# Cysteine-dependent partners of Flag-UBL3: wild-type versus C113/114A mutant pull-downs in human MDA-MB-231 cells (rows 1–332 of 664)

MDA-MB-231 breast cancer cells were transiently transfected with 3xFlag-tagged wild-type UBL3 or a mutant in which the two C-terminal cysteines (C113 and C114) are replaced by alanine. Anti-Flag immunoprecipitates were then compared by label-free proteomics. In membrane-anchored ubiquitin-fold proteins such as UBL3, these C-terminal cysteines carry lipid modification and are needed for membrane attachment. The authors also consider them required for UBL3 to modify other proteins and sort them into small extracellular vesicles.

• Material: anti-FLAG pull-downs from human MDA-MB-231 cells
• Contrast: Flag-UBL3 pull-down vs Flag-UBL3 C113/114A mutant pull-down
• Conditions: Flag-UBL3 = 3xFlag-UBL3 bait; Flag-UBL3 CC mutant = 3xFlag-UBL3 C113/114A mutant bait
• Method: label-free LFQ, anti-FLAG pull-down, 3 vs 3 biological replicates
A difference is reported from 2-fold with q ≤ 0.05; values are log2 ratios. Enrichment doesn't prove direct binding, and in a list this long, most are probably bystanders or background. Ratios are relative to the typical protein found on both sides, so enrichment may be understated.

Of 2187 proteins tested, 664 were enriched.

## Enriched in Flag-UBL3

| Gene | Protein | Log2 fold change | Consistent replicates | q |
| --- | --- | --- | --- | --- |
| FNTA | Protein farnesyltransferase/geranylgeranyltransferase type-1 subunit alpha | +10.8 | 3/3 | 2e-07 |
| TNPO3 | Transportin-3 | +8.3 | 3/3 | 1e-05 |
| XPO5 | Exportin-5 | +7.6 | 3/3 | 6e-08 |
| ECPAS | Proteasome adapter and scaffold protein ECM29 | +6.7 | 3/3 | 1e-07 |
| TBCD | Tubulin-specific chaperone D | +6.4 | 3/3 | 2e-05 |
| GBF1 | Golgi-specific brefeldin A-resistance guanine nucleotide exchange factor 1 | +6.3 | 3/3 | 1e-06 |
| IPO4 | Importin-4 | +6.2 | 3/3 | 5e-05 |
| XPOT | Exportin-T | +6.2 | 3/3 | 3e-07 |
| PLIN3 | Perilipin-3 | +5.9 | 3/3 | 5e-06 |
| RABGGTA | Geranylgeranyl transferase type-2 subunit alpha | +5.6 | 3/3 | 0.0004 |
| BTAF1 | TATA-binding protein-associated factor 172 | +5.4 | 3/3 | 8e-05 |
| NOTCH2 | Neurogenic locus notch homolog protein 2 | +5.3 | 3/3 | 3e-05 |
| STEAP3 | Metalloreductase STEAP3 | +5.1 | 3/3 | 1e-06 |
| IPO5 | Importin-5 | +5.1 | 3/3 | 6e-08 |
| ITGB4 | Integrin beta-4 | +5.0 | 3/3 | 2e-06 |
| ATR | Serine/threonine-protein kinase ATR | +5.0 | 3/3 | 3e-06 |
| EPG5 | Ectopic P granules protein 5 homolog | +4.9 | 3/3 | 3e-05 |
| SMPD4 | Sphingomyelin phosphodiesterase 4 | +4.9 | 3/3 | 3e-06 |
| ARFGEF2 | Brefeldin A-inhibited guanine nucleotide-exchange protein 2 | +4.8 | 3/3 | 0.0003 |
| TELO2 | Telomere length regulation protein TEL2 homolog | +4.8 | 3/3 | 0.0003 |
| PSME2 | Proteasome activator complex subunit 2 | +4.7 | 3/3 | 4e-06 |
| PTPRF | Receptor-type tyrosine-protein phosphatase F | +4.7 | 3/3 | 3e-06 |
| TNPO1 | Transportin-1 | +4.6 | 3/3 | 6e-07 |
| SH3GLB1 | Endophilin-B1 | +4.6 | 3/3 | 2e-07 |
| XPO1 | Exportin-1 | +4.5 | 3/3 | 3e-07 |
| ATXN10 | Ataxin-10 | +4.4 | 3/3 | 2e-07 |
| EDC4 | Enhancer of mRNA-decapping protein 4 | +4.4 | 3/3 | 3e-05 |
| PLAA | Phospholipase A-2-activating protein | +4.3 | 3/3 | 1e-05 |
| BZW2 | eIF5-mimic protein 1 | +4.3 | 3/3 | 3e-05 |
| SYNGR2 | Synaptogyrin-2 | +4.3 | 3/3 | 1e-06 |
| TOMM40 | Mitochondrial import receptor subunit TOM40 homolog | +4.2 | 3/3 | 0.005 |
| ACSL5 | Long-chain-fatty-acid--CoA ligase 5 | +4.1 | 3/3 | 6e-07 |
| SNX3 | Sorting nexin-3 | +4.1 | 3/3 | 2e-05 |
| NUP188 | Nucleoporin NUP188 | +4.1 | 3/3 | 1e-07 |
| IPO7 | Importin-7 | +4.0 | 3/3 | 2e-07 |
| BAX | Apoptosis regulator BAX | +3.9 | 3/3 | 3e-07 |
| TUBGCP2 | Gamma-tubulin complex component 2 | +3.9 | 3/3 | 1e-06 |
| UNC13D | Protein unc-13 homolog D | +3.8 | 3/3 | 1e-06 |
| CIP2A | Protein CIP2A | +3.8 | 3/3 | 6e-07 |
| UBE3C | Ubiquitin-protein ligase E3C | +3.8 | 3/3 | 1e-06 |
| EXOC7 | Exocyst complex component 7 | +3.8 | 3/3 | 2e-05 |
| USP9X | Ubiquitin carboxyl-terminal hydrolase 9X | +3.8 | 3/3 | 1e-06 |
| RTN4 | Reticulon-4 | +3.8 | 3/3 | 9e-06 |
| HK2 | Hexokinase-2 | +3.7 | 3/3 | 2e-06 |
| UGCG | Ceramide glucosyltransferase | +3.7 | 3/3 | 2e-07 |
| LRP12 | Low-density lipoprotein receptor-related protein 12 | +3.7 | 3/3 | 1e-05 |
| ACACA | Acetyl-CoA carboxylase 1 | +3.6 | 3/3 | 3e-05 |
| OAT | Ornithine aminotransferase, mitochondrial | +3.6 | 3/3 | 8e-07 |
| SACS | Sacsin | +3.6 | 3/3 | 1e-05 |
| TM9SF2 | Transmembrane 9 superfamily member 2 | +3.6 | 3/3 | 2e-06 |
| NCAPG2 | Condensin-2 complex subunit G2 | +3.5 | 3/3 | 2e-05 |
| TM9SF3 | Transmembrane 9 superfamily member 3 | +3.5 | 3/3 | 3e-07 |
| TUBB8 | Tubulin beta-8 chain | +3.4 | 3/3 | 4e-07 |
| ALG1 | Chitobiosyldiphosphodolichol beta-mannosyltransferase | +3.4 | 3/3 | 9e-05 |
| CPD | Carboxypeptidase D | +3.3 | 3/3 | 3e-05 |
| PM20D2 | Xaa-Arg dipeptidase | +3.3 | 3/3 | 1e-05 |
| TMX1 | Thioredoxin-related transmembrane protein 1 | +3.3 | 3/3 | 5e-07 |
| TBRG4 | FAST kinase domain-containing protein 4 | +3.2 | 3/3 | 1e-06 |
| INF2 | Inverted formin-2 | +3.2 | 3/3 | 1e-05 |
| IDH3A | Isocitrate dehydrogenase [NAD] subunit alpha, mitochondrial | +3.2 | 3/3 | 2e-05 |
| ZW10 | Centromere/kinetochore protein zw10 homolog | +3.2 | 3/3 | 0.002 |
| LTN1 | E3 ubiquitin-protein ligase listerin | +3.2 | 3/3 | 0.002 |
| AXL | Tyrosine-protein kinase receptor UFO | +3.1 | 3/3 | 2e-07 |
| BZW1 | eIF5-mimic protein 2 | +3.1 | 3/3 | 6e-07 |
| CAND1 | Cullin-associated NEDD8-dissociated protein 1 | +3.1 | 3/3 | 3e-07 |
| S100A16 | Protein S100-A16 | +3.1 | 3/3 | 6e-06 |
| GNE | Bifunctional UDP-N-acetylglucosamine 2-epimerase/N-acetylmannosamine kinase | +3.1 | 3/3 | 4e-06 |
| TNFAIP2 | Tumor necrosis factor alpha-induced protein 2 | +3.1 | 3/3 | 6e-05 |
| ADSL | Adenylosuccinate lyase | +3.1 | 3/3 | 2e-07 |
| MLEC | Malectin | +3.1 | 3/3 | 3e-06 |
| SURF4 | Surfeit locus protein 4 | +3.1 | 3/3 | 6e-07 |
| RTN3 | Reticulon-3 | +3.0 | 3/3 | 6e-06 |
| ERAP1 | Endoplasmic reticulum aminopeptidase 1 | +3.0 | 3/3 | 2e-05 |
| UBASH3B | Ubiquitin-associated and SH3 domain-containing protein B | +3.0 | 3/3 | 1e-06 |
| ADGRE5 | Adhesion G protein-coupled receptor E5 | +3.0 | 3/3 | 2e-05 |
| RIC8A | Chaperone Ric-8A | +3.0 | 3/3 | 3e-06 |
| STAT1 | Signal transducer and activator of transcription 1-alpha/beta | +2.9 | 3/3 | 0.0001 |
| SLC25A22 | Mitochondrial glutamate carrier 1 | +2.9 | 3/3 | 5e-06 |
| ACSL1 | Long-chain-fatty-acid--CoA ligase 1 | +2.9 | 3/3 | 2e-06 |
| TUBGCP3 | Gamma-tubulin complex component 3 | +2.9 | 3/3 | 1e-06 |
| MAP2K4 | Dual specificity mitogen-activated protein kinase kinase 4 | +2.9 | 3/3 | 4e-05 |
| SLC39A7 | Zinc transporter SLC39A7 | +2.9 | 3/3 | 3e-06 |
| ERO1A | ERO1-like protein alpha | +2.9 | 3/3 | 3e-06 |
| EXOC3 | Exocyst complex component 3 | +2.9 | 3/3 | 8e-05 |
| ATP6V1A | V-type proton ATPase catalytic subunit A | +2.8 | 3/3 | 4e-06 |
| CERS2 | Ceramide synthase 2 | +2.8 | 3/3 | 0.0004 |
| NUP85 | Nuclear pore complex protein Nup85 | +2.8 | 3/3 | 2e-05 |
| EXOC1 | Exocyst complex component 1 | +2.8 | 3/3 | 2e-05 |
| NUP160 | Nuclear pore complex protein Nup160 | +2.8 | 3/3 | 7e-05 |
| STT3A | Dolichyl-diphosphooligosaccharide--protein glycosyltransferase subunit STT3A | +2.7 | 3/3 | 2e-05 |
| PPP6R3 | Serine/threonine-protein phosphatase 6 regulatory subunit 3 | +2.7 | 3/3 | 5e-05 |
| HAT1 | Histone acetyltransferase type B catalytic subunit | +2.7 | 3/3 | 3e-06 |
| LRP10 | Low-density lipoprotein receptor-related protein 10 | +2.7 | 3/3 | 9e-06 |
| AUP1 | Lipid droplet-regulating VLDL assembly factor AUP1 | +2.7 | 3/3 | 5e-06 |
| CUL2 | Cullin-2 | +2.7 | 3/3 | 0.0002 |
| STAT3 | Signal transducer and activator of transcription 3 | +2.7 | 3/3 | 9e-07 |
| CSE1L | Exportin-2 | +2.7 | 3/3 | 3e-07 |
| AAAS | Aladin | +2.7 | 3/3 | 2e-05 |
| FRYL | Protein furry homolog-like | +2.6 | 3/3 | 1e-05 |
| MTX2 | Metaxin-2 | +2.6 | 3/3 | 9e-06 |
| HM13 | Signal peptide peptidase | +2.6 | 3/3 | 3e-06 |
| NCEH1 | Neutral cholesterol ester hydrolase 1 | +2.6 | 3/3 | 0.0001 |
| NDC1 | Nucleoporin NDC1 | +2.6 | 3/3 | 2e-06 |
| LPCAT1 | Lysophosphatidylcholine acyltransferase 1 | +2.6 | 3/3 | 9e-06 |
| TM9SF4 | Transmembrane 9 superfamily member 4 | +2.6 | 3/3 | 4e-06 |
| KPNB1 | Importin subunit beta-1 | +2.6 | 3/3 | 3e-07 |
| SLC35B2 | Adenosine 3'-phospho 5'-phosphosulfate transporter 1 | +2.6 | 3/3 | 2e-06 |
| THEM6 | Protein THEM6 | +2.6 | 3/3 | 4e-06 |
| IARS1 | Isoleucine--tRNA ligase, cytoplasmic | +2.5 | 3/3 | 2e-07 |
| USO1 | General vesicular transport factor p115 | +2.5 | 3/3 | 1e-05 |
| TAP2 | Antigen peptide transporter 2 | +2.5 | 3/3 | 6e-06 |
| UFL1 | E3 UFM1-protein ligase 1 | +2.5 | 3/3 | 2e-05 |
| TFRC | Transferrin receptor protein 1 | +2.5 | 3/3 | 2e-06 |
| TMEM165 | Putative divalent cation/proton antiporter TMEM165 | +2.5 | 3/3 | 2e-06 |
| AGPAT2 | 1-acyl-sn-glycerol-3-phosphate acyltransferase beta | +2.5 | 3/3 | 2e-06 |
| POLD1 | DNA polymerase delta catalytic subunit | +2.5 | 3/3 | 5e-05 |
| ATP2B1 | Plasma membrane calcium-transporting ATPase 1 | +2.5 | 3/3 | 3e-07 |
| GCN1 | Stalled ribosome sensor GCN1 | +2.5 | 3/3 | 6e-07 |
| EBP | 3-beta-hydroxysteroid-Delta(8),Delta(7)-isomerase | +2.5 | 3/3 | 7e-06 |
| SLC7A11 | Cystine/glutamate transporter | +2.5 | 3/3 | 0.0001 |
| VAMP7 | Vesicle-associated membrane protein 7 | +2.5 | 3/3 | 1e-06 |
| CLPTM1 | Putative lipid scramblase CLPTM1 | +2.5 | 3/3 | 6e-06 |
| PDS5A | Sister chromatid cohesion protein PDS5 homolog A | +2.5 | 3/3 | 7e-05 |
| DHRS7B | Dehydrogenase/reductase SDR family member 7B | +2.5 | 3/3 | 1e-06 |
| EGFR | Epidermal growth factor receptor | +2.4 | 3/3 | 6e-07 |
| VAT1 | Synaptic vesicle membrane protein VAT-1 homolog | +2.4 | 3/3 | 0.0003 |
| HSP90AB2P | Putative heat shock protein HSP 90-beta 2 | +2.4 | 3/3 | 7e-06 |
| ARHGAP29 | Rho GTPase-activating protein 29 | +2.4 | 3/3 | 0.0002 |
| GPAT3 | Glycerol-3-phosphate acyltransferase 3 | +2.4 | 3/3 | 1e-05 |
| PRKDC | DNA-dependent protein kinase catalytic subunit | +2.4 | 3/3 | 3e-07 |
| SCAMP3 | Secretory carrier-associated membrane protein 3 | +2.4 | 3/3 | 7e-07 |
| ST13/ST13P4 | Hsc70-interacting protein | +2.4 | 3/3 | 7e-05 |
| KPNA2 | Importin subunit alpha-1 | +2.4 | 3/3 | 5e-07 |
| STXBP3 | Syntaxin-binding protein 3 | +2.4 | 3/3 | 6e-06 |
| HIP1R | Huntingtin-interacting protein 1-related protein | +2.4 | 3/3 | 0.0007 |
| AIMP2 | Aminoacyl tRNA synthase complex-interacting multifunctional protein 2 | +2.4 | 3/3 | 6e-07 |
| ITGA6 | Integrin alpha-6 | +2.4 | 3/3 | 1e-05 |
| SFXN3 | Sideroflexin-3 | +2.3 | 3/3 | 1e-05 |
| DERL1 | Derlin-1 | +2.3 | 3/3 | 1e-05 |
| AIMP1 | Aminoacyl tRNA synthase complex-interacting multifunctional protein 1 | +2.3 | 3/3 | 3e-07 |
| SLC7A5 | Large neutral amino acids transporter small subunit 1 | +2.3 | 3/3 | 2e-06 |
| ATP1B1 | Sodium/potassium-transporting ATPase subunit beta-1 | +2.3 | 3/3 | 0.0001 |
| DHCR24 | Delta(24)-sterol reductase | +2.3 | 3/3 | 6e-07 |
| PSME1 | Proteasome activator complex subunit 1 | +2.3 | 3/3 | 1e-05 |
| SLC25A1 | Tricarboxylate transport protein, mitochondrial | +2.3 | 3/3 | 7e-05 |
| MCU | Calcium uniporter protein, mitochondrial | +2.3 | 3/3 | 2e-06 |
| VDAC2 | Non-selective voltage-gated ion channel VDAC2 | +2.3 | 3/3 | 3e-07 |
| ARF5 | ADP-ribosylation factor 5 | +2.3 | 3/3 | 5e-06 |
| EPRS1 | Bifunctional glutamate/proline--tRNA ligase | +2.3 | 3/3 | 3e-07 |
| CSTF2 | Cleavage stimulation factor subunit 2 | +2.3 | 3/3 | 2e-05 |
| RARS1 | Arginine--tRNA ligase, cytoplasmic | +2.3 | 3/3 | 3e-07 |
| ILVBL | 2-hydroxyacyl-CoA lyase 2 | +2.3 | 3/3 | 1e-06 |
| GNA13 | Guanine nucleotide-binding protein subunit alpha-13 | +2.3 | 3/3 | 1e-05 |
| VPS35 | Vacuolar protein sorting-associated protein 35 | +2.3 | 3/3 | 9e-05 |
| TMEM11 | Transmembrane protein 11, mitochondrial | +2.2 | 3/3 | 6e-06 |
| ERCC2 | General transcription and DNA repair factor IIH helicase subunit XPD | +2.2 | 3/3 | 1e-05 |
| EPHA2 | Ephrin type-A receptor 2 | +2.2 | 3/3 | 2e-06 |
| CTSA | Lysosomal protective protein | +2.2 | 3/3 | 8e-05 |
| IGF2R | Cation-independent mannose-6-phosphate receptor | +2.2 | 3/3 | 7e-05 |
| UMPS | Uridine 5'-monophosphate synthase | +2.2 | 3/3 | 5e-06 |
| CTSB | Cathepsin B | +2.2 | 3/3 | 0.0005 |
| NUP205 | Nuclear pore complex protein Nup205 | +2.2 | 3/3 | 2e-06 |
| MTCH2 | Mitochondrial carrier homolog 2 | +2.2 | 3/3 | 1e-06 |
| KDELR1 | ER lumen protein-retaining receptor 1 | +2.2 | 3/3 | 0.002 |
| LONP1 | Lon protease homolog, mitochondrial | +2.2 | 3/3 | 1e-05 |
| TMEM97 | Sigma intracellular receptor 2 | +2.2 | 3/3 | 4e-05 |

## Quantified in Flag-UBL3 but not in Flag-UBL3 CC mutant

| Gene | Protein | Replicates detected |
| --- | --- | --- |
| PDE6D | Retinal rod rhodopsin-sensitive cGMP 3',5'-cyclic phosphodiesterase subunit delta | 3/3 |
| COMMD9 | COMM domain-containing protein 9 | 3/3 |
| DNAAF5 | Dynein axonemal assembly factor 5 | 3/3 |
| COMMD10 | COMM domain-containing protein 10 | 3/3 |
| COMMD5 | COMM domain-containing protein 5 | 3/3 |
| ZDHHC20 | Palmitoyltransferase ZDHHC20 | 3/3 |
| PGGT1B | Geranylgeranyl transferase type-1 subunit beta | 3/3 |
| TGFBR2 | TGF-beta receptor type-2 | 3/3 |
| COMMD7 | COMM domain-containing protein 7 | 3/3 |
| ARRDC3 | Arrestin domain-containing protein 3 | 3/3 |
| PTPRJ | Receptor-type tyrosine-protein phosphatase eta | 3/3 |
| THADA | tRNA (32-2'-O)-methyltransferase regulator THADA | 3/3 |
| SYMPK | Symplekin | 3/3 |
| PLXNB2 | Plexin-B2 | 3/3 |
| MTOR | Serine/threonine-protein kinase mTOR | 3/3 |
| GSDME | Gasdermin-E | 3/3 |
| NR2F2/NR2F1 | COUP transcription factor 2 | 3/3 |
| ELOVL5 | Very long chain fatty acid elongase 5 | 3/3 |
| EXOC5 | Exocyst complex component 5 | 3/3 |
| OSMR | Oncostatin-M-specific receptor subunit beta | 3/3 |
| CYRIB | CYFIP-related Rac1 interactor B | 3/3 |
| SYPL1 | Synaptophysin-like protein 1 | 3/3 |
| RNF149 | E3 ubiquitin-protein ligase RNF149 | 3/3 |
| AMFR | E3 ubiquitin-protein ligase AMFR | 3/3 |
| ECE1 | Endothelin-converting enzyme 1 | 3/3 |
| CLPP | ATP-dependent Clp protease proteolytic subunit, mitochondrial | 3/3 |
| LNPEP | Leucyl-cystinyl aminopeptidase | 3/3 |
| PSME4 | Proteasome activator complex subunit 4 | 3/3 |
| IPO11 | Importin-11 | 3/3 |
| BRAT1 | Integrator complex assembly factor BRAT1 | 3/3 |
| TGFBR1 | TGF-beta receptor type-1 | 3/3 |
| PPID | Peptidyl-prolyl cis-trans isomerase D | 3/3 |
| MET | Hepatocyte growth factor receptor | 3/3 |
| MTX1 | Metaxin-1 | 3/3 |
| ARFIP1 | Arfaptin-1 | 3/3 |
| UBE4A | Ubiquitin conjugation factor E4 A | 3/3 |
| MON2 | Protein MON2 homolog | 3/3 |
| SEL1L | Protein sel-1 homolog 1 | 3/3 |
| COG3 | Conserved oligomeric Golgi complex subunit 3 | 3/3 |
| MED23 | Mediator of RNA polymerase II transcription subunit 23 | 3/3 |
| PPP6R1 | Serine/threonine-protein phosphatase 6 regulatory subunit 1 | 3/3 |
| TNPO2 | Transportin-2 | 3/3 |
| TNFRSF21 | Tumor necrosis factor receptor superfamily member 21 | 3/3 |
| ATM | Serine-protein kinase ATM | 3/3 |
| RHOBTB3 | Rho-related BTB domain-containing protein 3 | 3/3 |
| USP24 | Ubiquitin carboxyl-terminal hydrolase 24 | 3/3 |
| SGTA | Small glutamine-rich tetratricopeptide repeat-containing protein alpha | 3/3 |
| PPP2R5E | Serine/threonine-protein phosphatase 2A 56 kDa regulatory subunit epsilon isoform | 3/3 |
| PSMD14 | 26S proteasome non-ATPase regulatory subunit 14 | 3/3 |
| COG4 | Conserved oligomeric Golgi complex subunit 4 | 3/3 |
| DSG2 | Desmoglein-2 | 3/3 |
| IL6ST | Interleukin-6 receptor subunit beta | 3/3 |
| ZWILCH | Protein zwilch homolog | 3/3 |
| SAAL1 | Protein SAAL1 | 3/3 |
| MAVS | Mitochondrial antiviral-signaling protein | 3/3 |
| SLC25A12 | Electrogenic aspartate/glutamate antiporter SLC25A12, mitochondrial | 3/3 |
| MFSD10 | Major facilitator superfamily domain-containing protein 10 | 3/3 |
| NOC2L | Nucleolar complex protein 2 homolog | 3/3 |
| CNNM3 | Metal transporter CNNM3 | 3/3 |
| PANK4 | 4'-phosphopantetheine phosphatase | 3/3 |
| SLC12A2 | Solute carrier family 12 member 2 | 3/3 |
| HEATR6 | HEAT repeat-containing protein 6 | 3/3 |
| SLC12A7 | Solute carrier family 12 member 7 | 3/3 |
| TSC2 | Tuberin | 3/3 |
| LSR | Lipolysis-stimulated lipoprotein receptor | 3/3 |
| VAC14 | Protein VAC14 homolog | 3/3 |
| ARFIP2 | Arfaptin-2 | 3/3 |
| INTS7 | Integrator complex subunit 7 | 3/3 |
| PTPRS | Receptor-type tyrosine-protein phosphatase S | 3/3 |
| SCAMP4 | Secretory carrier-associated membrane protein 4 | 3/3 |
| COG1 | Conserved oligomeric Golgi complex subunit 1 | 3/3 |
| PTPRA | Receptor-type tyrosine-protein phosphatase alpha | 3/3 |
| CEPT1 | Choline/ethanolaminephosphotransferase 1 | 3/3 |
| VKORC1L1 | Vitamin K epoxide reductase complex subunit 1-like protein 1 | 3/3 |
| SORCS2 | VPS10 domain-containing receptor SorCS2 | 3/3 |
| CTPS2 | CTP synthase 2 | 3/3 |
| SNX2 | Sorting nexin-2 | 3/3 |
| ARMH3 | Armadillo-like helical domain-containing protein 3 | 3/3 |
| YIPF5 | Protein YIPF5 | 3/3 |
| LDAF1 | Lipid droplet assembly factor 1 | 3/3 |
| HECTD1 | E3 ubiquitin-protein ligase HECTD1 | 3/3 |
| NCAPD3 | Condensin-2 complex subunit D3 | 3/3 |
| TICAM2/TMED7 | TIR domain-containing adapter molecule 2 | 3/3 |
| PPP2R5D | Serine/threonine-protein phosphatase 2A 56 kDa regulatory subunit delta isoform | 3/3 |
| ALG6 | Dolichyl pyrophosphate Man9GlcNAc2 alpha-1,3-glucosyltransferase | 3/3 |
| NCDN | Neurochondrin | 3/3 |
| IFNGR1 | Interferon gamma receptor 1 | 3/3 |
| KIDINS220 | Kinase D-interacting substrate of 220 kDa | 3/3 |
| TTI1 | TELO2-interacting protein 1 homolog | 3/3 |
| PKP4 | Plakophilin-4 | 3/3 |
| BMPR2 | Bone morphogenetic protein receptor type-2 | 3/3 |
| RETREG3 | Reticulophagy regulator 3 | 3/3 |
| FASTKD2 | FAST kinase domain-containing protein 2, mitochondrial | 3/3 |
| COG2 | Conserved oligomeric Golgi complex subunit 2 | 3/3 |
| SEC62 | Translocation protein SEC62 | 3/3 |
| F3 | Tissue factor | 3/3 |
| LSS | Lanosterol synthase | 3/3 |
| STX4 | Syntaxin-4 | 3/3 |
| OS9 | Protein OS-9 | 3/3 |
| PLXNA1/PLXNA3 | Plexin-A1 | 3/3 |
| LDLR | Low-density lipoprotein receptor | 3/3 |
| GAS6 | Growth arrest-specific protein 6 | 3/3 |
| SLC30A1 | Proton-coupled zinc antiporter SLC30A1 | 3/3 |
| HEATR3 | HEAT repeat-containing protein 3 | 3/3 |
| TAPBP | Tapasin | 3/3 |
| PTPN23 | Tyrosine-protein phosphatase non-receptor type 23 | 3/3 |
| SLC7A1 | High affinity cationic amino acid transporter 1 | 3/3 |
| PTPRK | Receptor-type tyrosine-protein phosphatase kappa | 3/3 |
| SCAMP2 | Secretory carrier-associated membrane protein 2 | 3/3 |
| COG5 | Conserved oligomeric Golgi complex subunit 5 | 3/3 |
| WDFY3 | WD repeat and FYVE domain-containing protein 3 | 3/3 |
| C19orf25 | UPF0449 protein C19orf25 | 3/3 |
| COPS3 | COP9 signalosome complex subunit 3 | 3/3 |
| STARD3 | StAR-related lipid transfer protein 3 | 3/3 |
| RIN1 | Ras and Rab interactor 1 | 3/3 |
| ANKRD13A | Ankyrin repeat domain-containing protein 13A | 3/3 |
| VAMP3/VAMP2 | Vesicle-associated membrane protein 3 | 3/3 |
| STX7 | Syntaxin-7 | 3/3 |
| ATG9A | Autophagy-related protein 9A | 3/3 |
| ECI2 | Enoyl-CoA delta isomerase 2 | 3/3 |
| XPO4 | Exportin-4 | 3/3 |
| NT5C3A | Cytosolic 5'-nucleotidase 3A | 3/3 |
| MED29 | Mediator of RNA polymerase II transcription subunit 29 | 3/3 |
| CUL4A | Cullin-4A | 3/3 |
| COG6 | Conserved oligomeric Golgi complex subunit 6 | 3/3 |
| VAV2 | Guanine nucleotide exchange factor VAV2 | 3/3 |
| TBC1D15 | TBC1 domain family member 15 | 3/3 |
| NDUFB9 | NADH dehydrogenase [ubiquinone] 1 beta subcomplex subunit 9 | 3/3 |
| LYN | Tyrosine-protein kinase Lyn | 3/3 |
| URGCP | Up-regulator of cell proliferation | 3/3 |
| STX6 | Syntaxin-6 | 3/3 |
| EXOC6B | Exocyst complex component 6B | 3/3 |
| EPHB4/EPHB3 | Ephrin type-B receptor 4 | 3/3 |
| IFITM3 | Interferon-induced transmembrane protein 3 | 3/3 |
| TIMM17B | Mitochondrial import inner membrane translocase subunit Tim17-B | 3/3 |
| RFTN1 | Raftlin | 3/3 |
| ORC3 | Origin recognition complex subunit 3 | 3/3 |
| TONSL | Tonsoku-like protein | 3/3 |
| TMEM214 | Transmembrane protein 214 | 3/3 |
| QKI | KH domain-containing RNA-binding protein QKI | 3/3 |
| MED24 | Mediator of RNA polymerase II transcription subunit 24 | 3/3 |
| ATP6V0A2 | V-type proton ATPase 116 kDa subunit a 2 | 3/3 |
| IRF3 | Interferon regulatory factor 3 | 3/3 |
| SDSL | Serine dehydratase-like | 3/3 |
| MZT2B/MZT2A | Mitotic-spindle organizing protein 2B | 3/3 |
| SH3GLB2 | Endophilin-B2 | 3/3 |
| TTK | Dual specificity protein kinase TTK | 3/3 |
| NAPA | Alpha-soluble NSF attachment protein | 3/3 |
| IFIT3 | Interferon-induced protein with tetratricopeptide repeats 3 | 3/3 |
| EPHB2 | Ephrin type-B receptor 2 | 3/3 |
| CMIP | C-Maf-inducing protein | 3/3 |
| RPTOR | Regulatory-associated protein of mTOR | 3/3 |
| OTULIN | Ubiquitin thioesterase otulin | 3/3 |
| TMEM161A | Transmembrane protein 161A | 3/3 |
| IKBKG | NF-kappa-B essential modulator | 3/3 |
| PPP2R1B | Serine/threonine-protein phosphatase 2A 65 kDa regulatory subunit A beta isoform | 3/3 |
| NUP43 | Nucleoporin Nup43 | 3/3 |
| MAOA | Amine oxidase [flavin-containing] A | 3/3 |
| ARFGEF1 | Brefeldin A-inhibited guanine nucleotide-exchange protein 1 | 3/3 |
| TIMM17A | Mitochondrial import inner membrane translocase subunit Tim17-A | 3/3 |
| GNPAT | Dihydroxyacetone phosphate acyltransferase | 3/3 |
| MFN2 | Mitofusin-2 | 3/3 |
| VPS11 | Vacuolar protein sorting-associated protein 11 homolog | 3/3 |
| COG7 | Conserved oligomeric Golgi complex subunit 7 | 3/3 |
| UBE2Q1 | Ubiquitin-conjugating enzyme E2 Q1 | 3/3 |
| NDUFA2 | NADH dehydrogenase [ubiquinone] 1 alpha subcomplex subunit 2 | 3/3 |

The farnesyltransferase/geranylgeranyltransferase alpha subunit FNTA leads the list. Other lipidation factors, including RABGGTA, PGGT1B, PDE6D and ZDHHC20, are also recovered preferentially with wild-type UBL3, consistent with enzymes that engage the C-terminal cysteine motif. Many other enriched proteins are membrane or trafficking components, such as integrin beta-4, receptor phosphatases, NOTCH2 and BSG. This may reflect the membrane anchoring that the mutant loses, or the cysteine-dependent UBL3 modification that the study proposes.